**Proteins in microvesicle-depleted conditioned medium of cultured sheep amniotic epithelial cells [1-349 of 2098]**

Sheep amniotic epithelial cells from mid-gestation amnion were cultured with progesterone and then allowed to condition serum-free medium for a day. The medium was spun at 25,000 × g for a few minutes to pellet the larger extracellular vesicles (microvesicles), and the remaining supernatant was analysed. It holds soluble secreted proteins plus any smaller vesicles that the short spin did not pellet. This is the unstimulated control condition of a study on lipopolysaccharide-induced changes in the secretome.

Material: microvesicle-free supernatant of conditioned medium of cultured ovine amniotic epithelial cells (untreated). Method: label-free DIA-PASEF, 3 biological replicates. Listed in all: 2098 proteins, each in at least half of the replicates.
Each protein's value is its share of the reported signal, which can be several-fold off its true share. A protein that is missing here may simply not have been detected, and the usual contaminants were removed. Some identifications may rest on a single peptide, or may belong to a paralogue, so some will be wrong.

- JEQ12_009821 – Fibronectin; 3.5%
- JEQ12_014354 – IF rod domain-containing protein; 2.8%
- JEQ12_004687 – WAP four-disulfide core domain protein 2; 1.7%
- JEQ12_018838 – CCN family member 2; 1.4%
- JEQ12_014359 – IF rod domain-containing protein; 1.3%
- SPARC – SPARC; 1.3%
- JEQ12_000920 – Ras-related protein Rab-13; 1.1%
- JEQ12_002805 – IF rod domain-containing protein; 1.1%
- UBA52/UBB – Ubiquitin-ribosomal protein eL40 fusion protein; 1%
- JEQ12_014349 – Uncharacterized protein; 1%
- JEQ12_009437 – Collagen alpha-1(III) chain; 0.99%
- JEQ12_016815 – Transforming growth factor-beta-induced protein ig-h3; 0.99%
- JEQ12_018084 – Thrombospondin-1; 0.97%
- MIF – Macrophage migration inhibitory factor; 0.9%
- W5QDG7; 0.82%
- JEQ12_014357 – Uncharacterized protein; 0.8%
- JEQ12_019476 – 14-3-3 domain-containing protein; 0.79%
- ACTB – Actin, cytoplasmic 1; 0.79%
- JEQ12_012652 – Plasminogen activator inhibitor 1; 0.76%
- JEQ12_019702 – Angiotensin-converting enzyme; 0.75%
- JEQ12_003143 – Profilin; 0.74%
- JEQ12_002924 – Collagen alpha-1(I) chain; 0.72%
- B2M – Beta-2-microglobulin; 0.68%
- W5Q160; 0.68%
- JEQ12_008695 – Tenascin; 0.67%
- FSTL1 – Follistatin-related protein 1; 0.64%
- JEQ12_004197 – Vimentin; 0.64%
- JEQ12_018195 – Tropomyosin alpha-1 chain; 0.61%
- JEQ12_014350 – Keratin, type II cytoskeletal 8; 0.6%
- JEQ12_014360 – IF rod domain-containing protein; 0.52%
- VIM – Vimentin; 0.52%
- JEQ12_014878 – L-lactate dehydrogenase; 0.51%
- JEQ12_013049 – Annexin; 0.51%
- W5NTT7; 0.51%
- JEQ12_014366 – Keratin, type II cytoskeletal 7; 0.5%
- ANXA2 – Annexin A2; 0.5%
- JEQ12_012179 – Mesothelin; 0.48%
- JEQ12_015331 – Fibrillar collagen NC1 domain-containing protein; 0.46%
- JEQ12_000903 – Protein S100; 0.46%
- JEQ12_017855 – Pyruvate kinase; 0.44%
- JEQ12_000269 – Peroxiredoxin-1; 0.42%
- JEQ12_005895 – FERM domain-containing protein; 0.39%
- JEQ12_003144 – Beta-enolase; 0.38%
- JEQ12_017442 – Insulin-like growth factor-binding protein 7; 0.38%
- JEQ12_016993 – Profilin; 0.37%
- JEQ12_018597 – Collagen alpha-1(XII) chain; 0.37%
- W5NS06; 0.36%
- JEQ12_007972 – Protein disulfide-isomerase; 0.36%
- YWHAZ – 14-3-3 protein zeta/delta; 0.35%
- HSP70 – Heat shock 70 kDa protein; 0.34%
- W5Q6E8; 0.33%
- JEQ12_014972 – Alpha-2-macroglobulin; 0.32%
- JEQ12_018405 – Uncharacterized protein; 0.32%
- JEQ12_018182 – Peptidyl-prolyl cis-trans isomerase; 0.31%
- JEQ12_015632 – Peptidyl-prolyl cis-trans isomerase; 0.31%
- JEQ12_000508 – CCN family member 1; 0.3%
- JEQ12_013817 – Malate dehydrogenase; 0.28%
- JEQ12_014353 – IF rod domain-containing protein; 0.28%
- JEQ12_000178 – Peptidyl-prolyl cis-trans isomerase E; 0.28%
- JEQ12_008362 – Calponin-homology (CH) domain-containing protein; 0.27%
- LF – Lactotransferrin; 0.27%
- JEQ12_006745 – BZIP domain-containing protein; 0.26%
- JEQ12_009056 – Tropomyosin alpha-4 chain; 0.26%
- TPI1 – Triosephosphate isomerase; 0.25%
- JEQ12_005955 – Transgelin; 0.25%
- JEQ12_018225 – Glycine cleavage system H protein, mitochondrial; 0.25%
- P12725 – Alpha-1-antiproteinase; 0.24%
- JEQ12_018593 – Elongation factor 1-alpha; 0.24%
- IGFBP3 – Insulin-like growth factor-binding protein 3; 0.24%
- JEQ12_019750 – thioredoxin-dependent peroxiredoxin; 0.24%
- JEQ12_019413 – CCN family member 3; 0.24%
- MMP2 – 72 kDa type IV collagenase; 0.24%
- JEQ12_020190 – Calponin-homology (CH) domain-containing protein; 0.23%
- JEQ12_012867 – F-actin cross-linking protein; 0.23%
- CTSD – Cathepsin D; 0.22%
- JEQ12_005112 – Cadherin-1; 0.22%
- JEQ12_001804 – Signal recognition particle receptor subunit beta; 0.22%
- JEQ12_015697 – Calumenin; 0.22%
- IGF2 – Insulin-like growth factor 2; 0.22%
- JEQ12_003735 – phosphopyruvate hydratase; 0.22%
- JEQ12_020185 – Rab GDP dissociation inhibitor; 0.22%
- JEQ12_011723 – Serine protease HTRA1; 0.21%
- JEQ12_013795 – Heat shock cognate 71 kDa protein; 0.21%
- JEQ12_017501 – Alpha-fetoprotein; 0.21%
- JEQ12_013386 – Fibrillar collagen NC1 domain-containing protein; 0.2%
- CFL1 – Cofilin-1; 0.2%
- JEQ12_005526 – Nucleobindin-1; 0.2%
- JEQ12_002946 – Nucleoside diphosphate kinase; 0.2%
- JEQ12_007311 – Phosphatidylethanolamine-binding protein 1; 0.2%
- JEQ12_017616 – WD repeat-containing protein 1; 0.2%
- JEQ12_001333 – CD166 antigen; 0.2%
- YWHAE – 14-3-3 protein epsilon; 0.2%
- IGFBP-3 – Insulin-like growth factor-binding protein 3; 0.2%
- JEQ12_019526 – Peptidyl-prolyl cis-trans isomerase; 0.19%
- JEQ12_017630 – ADP-ribosyl cyclase/cyclic ADP-ribose hydrolase; 0.19%
- JEQ12_002549 – Protein disulfide-isomerase; 0.19%
- ALDOA – Fructose-bisphosphate aldolase; 0.19%
- JEQ12_002809 – SWI/SNF-related matrix-associated actin-dependent regulator of chromatin subfamily E member 1; 0.18%
- JEQ12_018371 – C-1-tetrahydrofolate synthase, cytoplasmic; 0.18%
- CALM2 – Calmodulin; 0.18%
- JEQ12_002762 – Keratin, type I cytoskeletal 19; 0.18%
- JEQ12_008755 – Elongator complex protein 1; 0.17%
- JEQ12_000603 – Fibrillar collagen NC1 domain-containing protein; 0.17%
- CSN2 – Beta-casein; 0.17%
- JEQ12_001058 – Transgelin; 0.17%
- DCN – Decorin; 0.17%
- AHSG – Alpha-2-HS-glycoprotein; 0.17%
- JEQ12_010138 – Basement membrane-specific heparan sulfate proteoglycan core protein; 0.17%
- JEQ12_009316 – Clusterin; 0.17%
- JEQ12_019915 – FERM domain-containing protein; 0.17%
- JEQ12_002850 – LIM and SH3 domain protein 1; 0.17%
- JEQ12_001731 – Procollagen-lysine,2-oxoglutarate 5-dioxygenase 2; 0.17%
- JEQ12_014413 – IF rod domain-containing protein; 0.16%
- JEQ12_006838 – Uncharacterized protein; 0.16%
- JEQ12_003725 – Calsyntenin-1; 0.16%
- JEQ12_014609 – EF-hand domain-containing protein; 0.16%
- GAPDH – Glyceraldehyde-3-phosphate dehydrogenase; 0.16%
- JEQ12_010806 – Desmoplakin; 0.16%
- YWHAG – 14-3-3 protein gamma; 0.15%
- JEQ12_018277 – Fibrillin-1; 0.15%
- JEQ12_006459 – CD44 antigen; 0.15%
- JEQ12_003136 – Phospholipase D2; 0.15%
- TXN – Thioredoxin; 0.15%
- SERPINC1 – Antithrombin-III; 0.15%
- Prdx6 – Peroxiredoxin-6; 0.15%
- JEQ12_010532 – Corneodesmosin; 0.15%
- JEQ12_010969 – L-lactate dehydrogenase; 0.15%
- JEQ12_002032 – Uncharacterized protein; 0.14%
- JEQ12_017076 – Versican core protein; 0.14%
- JEQ12_000507 – Uncharacterized protein; 0.14%
- JEQ12_014448 – Fibrillar collagen NC1 domain-containing protein; 0.14%
- JEQ12_009103 – Annexin; 0.14%
- JEQ12_001896 – Small ubiquitin-related modifier; 0.14%
- JEQ12_016251 – Calreticulin; 0.14%
- JEQ12_003936 – Laminin subunit gamma-1; 0.14%
- JEQ12_015699 – Calponin-homology (CH) domain-containing protein; 0.14%
- JEQ12_006072 – Dickkopf-related protein 3; 0.13%
- JEQ12_008958 – Metalloendopeptidase; 0.13%
- ALB – Albumin; 0.13%
- JEQ12_011133 – PDZ domain-containing protein; 0.13%
- JEQ12_017371 – Ubiquitin carboxyl-terminal hydrolase; 0.13%
- IGFBP-7 – Insulin-like growth factor-binding protein 7; 0.13%
- JEQ12_002551 – Rho GDP-dissociation inhibitor 1; 0.13%
- JEQ12_007564 – THAP-type domain-containing protein; 0.13%
- JEQ12_016729 – Follistatin-related protein 3; 0.13%
- JEQ12_010068 – SH3 domain-binding glutamic acid-rich-like protein; 0.13%
- TIMP1 – Metalloproteinase inhibitor 1; 0.13%
- BGN – Biglycan; 0.12%
- JEQ12_004295 – Rab GDP dissociation inhibitor; 0.12%
- W5NZX3; 0.12%
- W5P8W6; 0.12%
- JEQ12_005035 – Aspartate aminotransferase; 0.12%
- JEQ12_011537 – Metalloendopeptidase; 0.12%
- JEQ12_015193 – Alpha-galactosidase; 0.12%
- JEQ12_008941 – Lysyl oxidase homolog; 0.12%
- JEQ12_010704 – Uncharacterized protein; 0.12%
- JEQ12_000688 – Monocarboxylate transporter 1; 0.12%
- COL4A3 – Alpha-3 type IV collagen; 0.12%, detected in 2 of 3
- JEQ12_012747 – Fascin; 0.12%
- JEQ12_016129 – Tropomyosin alpha-4 chain; 0.11%
- JEQ12_016165 – Caspase-14; 0.11%
- JEQ12_017542 – Annexin; 0.11%
- JEQ12_014351 – IF rod domain-containing protein; 0.11%
- JEQ12_015600 – Heterogeneous nuclear ribonucleoproteins A2/B1; 0.11%
- JEQ12_003085 – RNA helicase; 0.11%
- JEQ12_004239 – ADF-H domain-containing protein; 0.11%
- JEQ12_013547 – Endoplasmic reticulum chaperone BIP; 0.11%
- JEQ12_004445 – Proteasome subunit alpha type; 0.11%
- JEQ12_014106 – STAM-binding protein; 0.11%
- CTSB – Cathepsin B; 0.11%
- JEQ12_018918 – Glutathione S-transferase; 0.11%
- JEQ12_000979 – Prelamin-A/C; 0.11%
- GSN – Gelsolin; 0.11%
- JEQ12_010041 – Wiskott-Aldrich syndrome protein family member; 0.11%
- JEQ12_001904 – Collagen alpha-1(XVIII) chain; 0.1%
- JEQ12_008539 – FYVE and coiled-coil domain-containing protein 1; 0.1%
- JEQ12_011548 – Phosphoglycerate mutase; 0.1%
- JEQ12_011991 – Tubulin beta chain; 0.1%
- JEQ12_014603 – Citrate synthase; 0.1%
- TIMP3 – Metalloproteinase inhibitor 3; 0.1%
- IGFBP2 – Insulin-like growth factor-binding protein 2; 0.1%
- CST3 – Cystatin C; 0.1%
- JEQ12_014061 – Latent-transforming growth factor beta-binding protein 1; 0.1%
- JEQ12_010380 – Inactive tyrosine-protein kinase 7; 0.1%
- W5NQS5; 0.1%
- LUM – Lumican; 0.1%
- JEQ12_006461 – Inactive serine protease PAMR1; 0.099%
- CYCS – Cytochrome c; 0.099%
- JEQ12_005339 – Tyrosine-protein kinase receptor UFO; 0.097%
- JEQ12_003998 – Laminin subunit beta-3; 0.096%
- W5Q233; 0.096%
- JEQ12_003937 – Laminin subunit gamma-2; 0.095%
- JEQ12_000786 – Histone H4; 0.095%
- W5P8Y7; 0.095%
- JEQ12_000837 – Proteasome subunit beta type-4; 0.094%
- JEQ12_014345 – Insulin-like growth factor-binding protein 6; 0.093%
- HSP10 – 10 kDa heat shock protein, mitochondrial; 0.091%
- JEQ12_014691 – Leukotriene A(4) hydrolase; 0.09%
- JEQ12_011923 – Laminin subunit alpha-3; 0.09%
- JEQ12_000271 – Aldo-keto reductase family 1 member A1; 0.089%
- JEQ12_020007 – RNA-binding protein 3; 0.089%
- JEQ12_016652 – Small ribosomal subunit protein RACK1; 0.088%
- JEQ12_010257 – Protein CutA; 0.088%
- EEF2 – Elongation factor 2; 0.088%
- JEQ12_014501 – lysozyme; 0.086%
- JEQ12_007924 – Proteasome subunit alpha type; 0.086%
- JEQ12_005321 – Spectrin beta chain; 0.086%
- JEQ12_004058 – Cysteine and glycine-rich protein 1; 0.085%
- JEQ12_005272 – Uncharacterized protein; 0.085%
- JEQ12_008269 – Actin-related protein 2/3 complex subunit 4; 0.085%
- JEQ12_002086 – Periostin; 0.085%
- JEQ12_007850 – Laminin G domain-containing protein; 0.084%
- ThymB4X – Thymosin beta; 0.083%
- JEQ12_003845 – Agrin; 0.081%
- JEQ12_011906 – Cadherin domain-containing protein; 0.081%
- JEQ12_015234 – Fibulin-1; 0.081%
- JEQ12_004440 – Laminin subunit alpha-5; 0.081%
- JEQ12_004677 – Syndecan; 0.081%
- RPS21 – 40S ribosomal protein S21; 0.081%
- JEQ12_004922 – Tubulin beta chain; 0.08%
- JEQ12_018720 – [F-actin]-monooxygenase MICAL1; 0.08%
- JEQ12_001765 – Coatomer subunit beta'; 0.08%
- JEQ12_012988 – Vinculin; 0.079%
- JEQ12_008414 – N-acyl-aliphatic-L-amino acid amidohydrolase; 0.078%
- JEQ12_004629 – Protein-glutamine gamma-glutamyltransferase 2; 0.077%
- JEQ12_010838 – Serpin B6; 0.077%
- JEQ12_002756 – Endoplasmic reticulum protein SC65; 0.077%
- JEQ12_003165 – Thioredoxin domain-containing protein 17; 0.077%
- JEQ12_018375 – Heat shock-related 70 kDa protein 2; 0.076%
- JEQ12_000040 – Glypican-1; 0.076%
- JEQ12_002506 – Galectin-3-binding protein; 0.075%
- JEQ12_008660 – Lactoperoxidase; 0.075%
- SFN/YWHAE/YWHAB/… – 14-3-3 protein sigma; 0.074%
- JEQ12_010914 – 40S ribosomal protein S12; 0.073%
- JEQ12_015566 – Gamma-glutamylcyclotransferase; 0.073%
- JEQ12_014746 – Thioredoxin reductase 1, cytoplasmic; 0.073%
- W5NX51; 0.072%
- JEQ12_000852 – Protein S100-A11; 0.071%
- JEQ12_001230 – T-complex protein 1 subunit theta; 0.071%
- JEQ12_002919 – Uncharacterized protein; 0.071%
- JEQ12_019141 – Plectin; 0.07%
- JEQ12_018835 – Arginase; 0.07%
- JEQ12_015565 – Glycine--tRNA ligase; 0.07%
- JEQ12_003743 – Parkinson disease protein 7 homolog; 0.07%
- PYGL – Glycogen phosphorylase, liver form; 0.07%
- JEQ12_001372 – VASt domain-containing protein; 0.07%
- JEQ12_002755 – peptidylprolyl isomerase; 0.069%
- PLS3 – Plastin-3; 0.068%
- JEQ12_017615 – Major facilitator superfamily (MFS) profile domain-containing protein; 0.068%
- JEQ12_008066 – Cytoplasmic dynein 1 heavy chain 1; 0.068%
- JEQ12_018469 – Latent-transforming growth factor beta-binding protein 2; 0.067%
- JEQ12_002321 – Uncharacterized protein; 0.067%
- JEQ12_006861 – Tubulin/FtsZ 2-layer sandwich domain-containing protein; 0.067%
- JEQ12_009071 – Transitional endoplasmic reticulum ATPase; 0.067%
- CD46 – Membrane cofactor protein; 0.066%
- JEQ12_018975 – FERM domain-containing protein; 0.066%
- PAI-1 – Plasminogen activator inhibitor 1; 0.066%
- JEQ12_005951 – Apolipoprotein A-I; 0.066%
- SERPINH1 – Serpin H1; 0.066%
- JEQ12_000325 – Ras-related protein Rab-3; 0.066%
- JEQ12_000460 – Quinone oxidoreductase; 0.066%
- JEQ12_005184 – Glucose-6-phosphate isomerase; 0.066%
- RPSA – Small ribosomal subunit protein uS2; 0.066%
- JEQ12_003274 – Uncharacterized protein; 0.066%
- JEQ12_015489 – Laminin subunit beta-1; 0.066%
- JEQ12_019322 – folate gamma-glutamyl hydrolase; 0.065%
- JEQ12_009902 – Glia-derived nexin; 0.065%
- JEQ12_006453 – Catalase; 0.065%
- SPP1 – Osteopontin; 0.065%
- JEQ12_011263 – Cystatin domain-containing protein; 0.065%
- JEQ12_009436 – Fibrillar collagen NC1 domain-containing protein; 0.064%
- JEQ12_011961 – EF-hand domain-containing protein; 0.064%
- JEQ12_009877 – Aspartyl aminopeptidase; 0.063%
- JEQ12_011572 – Aspartate aminotransferase; 0.063%
- JEQ12_012663 – Motile sperm domain-containing protein 3; 0.062%
- IDH1 – Isocitrate dehydrogenase [NADP] cytoplasmic; 0.062%
- JEQ12_001361 – Coiled-coil domain-containing protein 80; 0.062%
- JEQ12_012097 – Serpin domain-containing protein; 0.062%
- JEQ12_002367 – Uncharacterized protein; 0.062%
- W5Q6A0; 0.062%
- JEQ12_011529 – Uncharacterized protein; 0.062%
- GLOD4 – Glyoxalase domain-containing protein 4; 0.062%
- JEQ12_016850 – UBC core domain-containing protein; 0.061%
- JEQ12_004853 – WAP four-disulfide core domain protein 1; 0.061%
- JEQ12_002227 – Arp2/3 complex 34 kDa subunit; 0.061%
- JEQ12_004573 – Adenosylhomocysteinase; 0.061%
- JEQ12_006056 – Proteasome subunit alpha type-1; 0.061%
- JEQ12_007777 – Pro-cathepsin H; 0.06%
- JEQ12_014216 – Fibulin-7; 0.06%
- JEQ12_013560 – Proteasome subunit beta; 0.06%
- JEQ12_006643 – Serpin domain-containing protein; 0.059%
- P68240 – Hemoglobin subunit alpha-1/2; 0.059%
- JEQ12_000633 – Proteasome subunit alpha type; 0.059%
- JEQ12_007343 – Tyrosine-protein phosphatase non-receptor type; 0.058%
- JEQ12_015749 – Pleiotrophin; 0.057%
- LAMA4 – Laminin subunit alpha-4; 0.057%
- JEQ12_011134 – Elongation factor 1-gamma; 0.057%
- JEQ12_012624 – Malate dehydrogenase; 0.057%
- JEQ12_018627 – Malic enzyme; 0.056%
- JEQ12_014367 – IF rod domain-containing protein; 0.056%
- JEQ12_008868 – Golgi membrane protein 1; 0.056%
- JEQ12_016295 – Tropomyosin alpha-3 chain; 0.056%
- YWHAB – 14-3-3 protein beta/alpha; 0.056%
- W5NZQ2; 0.056%
- JEQ12_005392 – Urokinase plasminogen activator surface receptor; 0.056%
- JEQ12_011383 – Cathepsin D; 0.056%
- JEQ12_007832 – Hydroxylysine kinase; 0.056%
- JEQ12_000642 – Glutathione S-transferase; 0.055%
- W5PXG2; 0.055%
- JEQ12_008862 – Cathepsin L1; 0.055%
- JEQ12_018595 – CD109 antigen; 0.055%
- JEQ12_003682 – SUN domain-containing ossification factor; 0.055%
- JEQ12_018659 – alpha-1,2-Mannosidase; 0.055%
- JEQ12_016970 – Small ribosomal subunit protein uS11; 0.054%
- JEQ12_010548 – Tubulin/FtsZ GTPase domain-containing protein; 0.054%
- W5NYE6; 0.054%
- JEQ12_007739 – Ras GTPase-activating-like protein IQGAP1; 0.053%
- JEQ12_010493 – Chloride intracellular channel protein; 0.053%
- JEQ12_009429 – HMG box domain-containing protein; 0.053%, detected in 2 of 3
- JEQ12_014036 – Aldose 1-epimerase; 0.052%
- JEQ12_011908 – Cadherin domain-containing protein; 0.052%
- PGK1 – Phosphoglycerate kinase; 0.052%
- JEQ12_008021 – Serpin domain-containing protein; 0.052%
- JEQ12_019152 – GDP-L-fucose synthase; 0.052%
- JEQ12_017491 – Heat shock cognate 71 kDa protein-like; 0.052%
- JEQ12_015549 – peptidylprolyl isomerase; 0.052%
- JEQ12_011902 – Cadherin domain-containing protein; 0.052%
- JEQ12_004460 – Cathepsin Z; 0.052%
- JEQ12_016272 – Alpha-mannosidase; 0.051%
- JEQ12_014355 – IF rod domain-containing protein; 0.051%
- JEQ12_011868 – Peptidyl-prolyl cis-trans isomerase; 0.051%
- JEQ12_010327 – Lactoylglutathione lyase; 0.051%
- JEQ12_014522 – N-acetylglucosamine-6-sulfatase; 0.05%
- JEQ12_010526 – Ig-like domain-containing protein; 0.05%
- JEQ12_000182 – Adenylyl cyclase-associated protein; 0.05%
- JEQ12_007349 – Endoplasmic reticulum resident protein 29; 0.05%
- JEQ12_007471 – Transcobalamin-2; 0.05%
- JEQ12_007995 – Legumain; 0.049%
- JEQ12_001255 – Ig-like domain-containing protein; 0.049%
- JEQ12_015732 – Aldo-keto reductase family 1 member B1; 0.049%
- JEQ12_016452 – Uncharacterized protein; 0.049%
- JEQ12_003415 – A-kinase anchor protein 1, mitochondrial; 0.049%
- JEQ12_010650 – Uncharacterized protein; 0.049%
- JEQ12_006965 – Brain acid soluble protein 1; 0.048%
- JEQ12_013945 – EGF-containing fibulin-like extracellular matrix protein 1; 0.048%
- LALBA – Alpha-lactalbumin; 0.048%
- JEQ12_015735 – Caldesmon; 0.048%
- JEQ12_011425 – Ribonuclease inhibitor; 0.048%
- EIF5A – Eukaryotic translation initiation factor 5A; 0.048%

Fibronectin and other secreted matrix and matricellular proteins, such as CCN2 (CTGF), SPARC, thrombospondin-1, TGFBI and tenascin, rank high, together with the WAP-domain protein WFDC2, mesothelin, MIF and beta-2-microglobulin. Keratins 7 and 8 and cytosolic enzymes such as lactate dehydrogenase, pyruvate kinase and peroxiredoxin-1 are also detected. This suggests that small vesicles or material from damaged cells remain in this crude fraction.